**Zinc finger protein 830 (ZNF830) in Homo sapiens [Q96NB3] (entries 1 to 160 of 320)**

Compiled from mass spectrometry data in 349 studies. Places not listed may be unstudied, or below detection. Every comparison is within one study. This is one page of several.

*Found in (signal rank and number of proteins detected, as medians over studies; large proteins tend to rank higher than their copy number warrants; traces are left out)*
- DAOY cells [#1700 of 7000 (1 study)]
- mammary xenograft tumor (Homo sapiens with Mus musculus) [#1800 of 8100 (1 study)]
- stem cell-derived islets [#1500 of 4700 (1 study)]
- neuroblastoma cells [#1500 of 3800 (1 study)]
- hESC-derived organoids [#2100 of 7200 (1 study)]
- N/TERT-1 keratinocytes [#2000 of 6900 (1 study)]
- JJN-3 cells [#2300 of 8400 (1 study)]
- SEM cells [#2300 of 8100 (1 study)]
- mesangial cells [#2100 of 6800 (1 study)]
- RC-K8 cells [#2300 of 7800 (1 study)]
- IMR-90 cells [#2300 of 7500 (1 study)]
- fibroblasts (Homo sapiens with Human betaherpesvirus 5) [#2400 of 6900 (1 study)]
- BeWo b30 cells [#1800 of 4000 (1 study)]
- 293T cells [#2500 of 7600 (1 study)]
- 293T cells (Homo sapiens with Severe acute respiratory syndrome coronavirus 2) [#2600 of 7600 (1 study)]
- 22Rv1 cells [#2400 of 6100 (2 studies, 2100 to 2700)]
- HL-60 cells [#2300 of 5600 (2 studies, 2200 to 2400)]
- MAST109 cells [#2900 of 8700 (1 study)]
- pancreatic cancer cell lines [#1900 of 3500 (1 study)]
- monocytes [#2000 of 3900 (1 study)]
- Huh7 cells (Homo sapiens with Severe acute respiratory syndrome coronavirus 2) [#2900 of 7600 (1 study)]
- CD34+ hematopoietic stem/progenitor cells [#2800 of 7000 (1 study)]
- H460 cells [#1800 of 3000 (1 study)]
- 1BR3-hTERT cells [#2900 of 7400 (1 study)]
- Hep3B2.1-7 cells [#2700 of 6600 (1 study)]
- T cells [#2100 of 3900 (2 studies, 1900 to 2300)]
- mobilized peripheral blood CD34+ cells [#3100 of 8300 (1 study)]
- CD4+CCR6+ T cells [#2500 of 5000 (1 study)]
- colon organoids [#2900 of 6800 (1 study)]
- GSC456 glioblastoma stem cells [#2900 of 7000 (1 study)]
- Mast97 cells [#3300 of 8700 (1 study)]
- KCNR cells [#3300 of 8700 (1 study)]
- naive T cells [#2600 of 5400 (1 study)]
- VCaP cells [#2800 of 6300 (2 studies, 2400 to 3300)]
- NCI-H929 cells [#3300 of 8500 (1 study)]
- A549 cells (Homo sapiens with Influenza A virus) [#3400 of 8800 (2 studies, 3100 to 3700)]
- Hs 578T cells [#2700 of 5500 (1 study)]
- OCI-Ly1 cells [#3200 of 7900 (1 study)]
- colon cancer cells [#2900 of 6100 (1 study)]
- Huh7 cells (Homo sapiens with MERS coronavirus) [#3000 of 6900 (1 study)]
- cultured breast cell line [#3100 of 6900 (1 study)]
- SK-N-BE(2) cells (Homo sapiens with Human alphaherpesvirus 3) [#2700 of 5600 (1 study)]
- EBC-1 cells [#2600 of 5000 (2 studies, 1800 to 3400)]
- LP-1 cells [#3300 of 8100 (1 study)]
- OPM-2 cells [#3300 of 8100 (1 study)]
- KBM-7 cells [#3200 of 7500 (1 study)]
- memory T cells [#2800 of 5500 (1 study)]
- thymus [#2100 of 3100 (1 study)]
- spleen [#2100 of 3200 (1 study)]
- SNU-C5 cells (Homo sapiens with Escherichia coli) [#3600 of 9100 (1 study)]
- OE33 cells [#2800 of 5500 (1 study)]
- GP2d cells [#3000 of 6200 (1 study)]
- regulatory T cells [#2100 of 3100 (1 study)]
- T-REx-293 cells [#3600 of 8900 (1 study)]
- HFFF2 cells (Homo sapiens with Human betaherpesvirus 5) [#3200 of 6800 (1 study)]
- MM.1S cells [#3200 of 6800 (5 studies, 2500 to 3900)]
- leukemic stem/progenitor cells [#3400 of 7800 (1 study)]
- CD4+ T cells [#3400 of 7700 (2 studies, 3100 to 3800)]
- BT-549 cells [#3300 of 7200 (2 studies, 3100 to 3600)]
- SNU-C5 cells [#3500 of 8000 (1 study)]
- Caco-2 cells [#3000 of 5800 (2 studies, 2700 to 3300)]
- MOLT-4 cells [#3000 of 5600 (2 studies, 2000 to 3900)]
- COR-L24 cells [#3700 of 8500 (1 study)]
- cervical squamous cell carcinoma cells [#3200 of 6300 (1 study)]
- Ramos cells [#3000 of 5700 (2 studies, 2900 to 3100)]
- SeAx cells [#2400 of 3500 (1 study)]
- KYSE-270 cells [#3600 of 8300 (1 study)]
- peripheral blood leukemia cells [#3000 of 5700 (2 studies, 2900 to 3100)]
- NALM-6 cells [#3600 of 8100 (1 study)]
- mammary epithelial and breast cancer cell lines [#2600 of 4300 (1 study)]
- neurons [#3100 of 5800 (1 study)]
- HMC3 cells [#3700 of 8100 (2 studies, 3500 to 3800)]
- NB4 cells [#3200 of 6000 (1 study)]
- SUM159PT cells [#3400 of 6800 (2 studies, 2500 to 4300)]
- THP-1 cells [#3300 of 6100 (6 studies, 1300 to 3700)]
- MDA-MB-231 cells [#3500 of 6800 (10 studies, middle half 2900 to 4300)]
- prostate cancer cells [#4100 of 9600 (1 study)]
- Caco-2 cells (Homo sapiens with Severe acute respiratory syndrome coronavirus 2) [#3300 of 6100 (2 studies)]
- iPSC-derived cardiomyocytes [#4500 of 11000 (1 study)]
- T47D cells [#3200 of 5700 (4 studies, 2500 to 3600)]
- double-positive cells [#3200 of 5800 (1 study)]
- lymphoma cell lines [#4100 of 9100 (1 study)]
- embryonic stem cells [#3900 of 8100 (4 studies, 2500 to 4600)]
- HepG2 cells [#3800 of 7700 (11 studies, middle half 3100 to 4100)]
- Calu-3 cells [#3700 of 7400 (2 studies, 3100 to 4300)]
- HFFF-TERT fibroblasts (Homo sapiens with human cytomegalovirus) [#3300 of 5800 (1 study)]
- LS180 cells [#4500 of 11000 (1 study)]
- RKO cells [#3600 of 7000 (5 studies, 1900 to 4100)]
- Flp-In T-REx 293 cells [#4000 of 8300 (1 study)]
- SNU-423 cells [#3500 of 6600 (1 study)]
- head and neck squamous cell carcinoma tumor [#4200 of 9200 (1 study)]
- T-ALL cells [#3800 of 7500 (1 study)]
- A375 cells [#3600 of 6800 (5 studies, 1700 to 4900)]
- KM12L4a cells [#3300 of 5600 (1 study)]
- HaCaT cells (Homo sapiens with Human alphaherpesvirus 1) [#3400 of 5800 (1 study)]
- A549 cells (Homo sapiens with Simian adenovirus Y25 with Severe acute respiratory syndrome coronavirus 2) [#3600 of 6400 (1 study)]
- HEK293 cells [#3800 of 7100 (26 studies, middle half 3200 to 4200)]
- SK-N-BE(2) cells [#3600 of 6600 (2 studies, 2600 to 4600)]
- Flp-In 293 cells [#3900 of 7700 (1 study)]
- MIA PaCa-2 cells [#3600 of 6500 (4 studies, 3000 to 4400)]
- A549 cells [#3800 of 7400 (11 studies, middle half 3100 to 5000)]
- SW480 cells [#4100 of 8200 (4 studies, 3100 to 5400)]
- Kasumi-1 cells [#3000 of 4500 (1 study)]
- NCI-H2030 cells [#4000 of 7900 (1 study)]
- AML cells [#3600 of 6300 (2 studies, 3300 to 4000)]
- SW620 cells [#3800 of 6800 (3 studies, 3300 to 4400)]
- OCI-AML2 cells [#3300 of 5200 (2 studies, 3000 to 3700)]
- Ishikawa cells [#3800 of 6800 (1 study)]
- HLE-B3 cells [#3100 of 4600 (1 study)]
- cancer cell lines [#3800 of 6900 (2 studies, 3700 to 4000)]
- Jurkat cells [#4000 of 7500 (8 studies, middle half 3600 to 4400)]
- SIG-M5 cells [#3500 of 5800 (1 study)]
- trophectoderm-like cells [#4300 of 8600 (1 study)]
- iPSC-derived neural cells [#4200 of 8300 (1 study)]
- MD55A3 cells [#4100 of 7700 (1 study)]
- ARPE-19 cells [#4200 of 8300 (1 study)]
- U937 cells [#3800 of 6800 (2 studies, 3500 to 4200)]
- HEK293T cells [#3900 of 7100 (18 studies, middle half 3400 to 4400)]
- 1321N1 cells [#4900 of 11000 (1 study)]
- neural progenitor cells [#4000 of 7300 (3 studies, 3100 to 5000)]
- HEK293 Flp-In cells [#4300 of 8400 (1 study)]
- HCT116 cells [#4200 of 7800 (9 studies, middle half 4000 to 4400)]
- HT-29 cells [#4300 of 8300 (4 studies, 3100 to 6100)]
- Panc 10.05 cells [#3500 of 5500 (1 study)]
- Huh7 cells (Homo sapiens with SARS coronavirus) [#3800 of 6500 (1 study)]
- NCI-H1975 cells [#4200 of 7900 (1 study)]
- OV81.2 cells [#4000 of 7200 (1 study)]
- HPAC cells [#3700 of 6100 (1 study)]
- Merkel cell carcinoma xenograft tumor (Homo sapiens with Mus musculus) [#5000 of 11000 (1 study)]
- TEX cells [#3900 of 6800 (1 study)]
- pancreas [#3800 of 6200 (1 study)]
- metastatic pancreatic ductal adenocarcinoma tumor [#4000 of 7000 (1 study)]
- PL-21 cells [#3700 of 5700 (1 study)]
- PANC-1 cells [#4100 of 7200 (4 studies, 3600 to 4500)]
- peripheral blood AML blasts [#3600 of 5500 (1 study)]
- HFFF-TERT fibroblasts (Homo sapiens with Human betaherpesvirus 5) [#4100 of 7000 (2 studies, 3600 to 4500)]
- A549 cells (Homo sapiens with Human adenovirus C serotype 5) [#3700 of 5600 (1 study)]
- stem cell-derived cerebral organoids [#3600 of 5600 (1 study)]
- SK-MEL-147 cells [#4400 of 8000 (1 study)]
- K562 cells [#4200 of 7300 (9 studies, middle half 3700 to 4900)]
- NCI-H1568 cells [#4200 of 7200 (1 study)]
- KG-1a cells [#3800 of 6000 (1 study)]
- BLM cells [#4300 of 7700 (1 study)]
- SH-SY5Y cells [#4300 of 7500 (11 studies, middle half 3100 to 4900)]
- DLD-1 cells [#4800 of 9300 (2 studies, 3700 to 5900)]
- fibroblasts [#4200 of 7300 (3 studies, 4100 to 4200)]
- MCF-7 cells [#4400 of 7800 (10 studies, middle half 3900 to 4800)]
- NB1 cells [#4500 of 8300 (2 studies, 3700 to 5300)]
- PLB-985 cells [#3800 of 5900 (1 study)]
- AMO-1 cells [#3600 of 5300 (1 study)]
- fibroblasts (Homo sapiens with Murine respirovirus) [#4300 of 7300 (1 study)]
- peripheral blood mononuclear cells [#3800 of 5900 (1 study)]
- PC-3 cells [#4400 of 7700 (2 studies, 3300 to 5600)]
- OCI-AML5 cells [#3900 of 5900 (1 study)]
- LS1034 cells [#4500 of 7900 (1 study)]
- HFFF2 cells [#4100 of 6700 (1 study)]
- HEL92.1.7 cells [#3900 of 5800 (1 study)]
- OVCAR-8 cells [#4200 of 6600 (1 study)]
- renal proximal tubular epithelial cells (Homo sapiens with BK polyomavirus) [#4400 of 7500 (1 study)]
- A2780 cells [#4400 of 7600 (2 studies, 3800 to 5100)]